== DIAPH1 (Diaphanous related formin 1), Bos taurus [A0A3Q1LUD9] ==

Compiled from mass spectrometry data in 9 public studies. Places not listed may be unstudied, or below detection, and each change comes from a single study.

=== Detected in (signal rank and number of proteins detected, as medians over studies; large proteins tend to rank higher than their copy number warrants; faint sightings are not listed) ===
rumen epithelium | rank 440 of 3000 (1 study)
kidney | rank 710 of 5200 (1 study)
submandibular gland | rank 600 of 3100 (1 study)
peripheral blood lymphocytes | rank 490 of 1900 (1 study)
arcuate nucleus | rank 1700 of 4300 (1 study)
blastocyst | rank 1300 of 2200 (2 studies, 1200 to 1400)
myoblasts | rank 2500 of 4800 (1 study)

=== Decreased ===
estrous cycle day >18 vs day 13-17 (regression), in corpus luteum of German Fleckvieh dairy cows: 4.3x (n=8)